Title: LOC_Os10g39620 Ubiquitin family protein, expressed in Oryza sativa

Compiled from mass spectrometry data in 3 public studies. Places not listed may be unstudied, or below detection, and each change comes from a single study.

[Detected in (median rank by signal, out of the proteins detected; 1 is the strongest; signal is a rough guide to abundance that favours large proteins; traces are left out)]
leaf (Oryza sativa with Magnaporthe oryzae); #880 of 2300 (1 study)
cultured cells; #970 of 1900 (1 study)
anther; #920 of 1700 (1 study)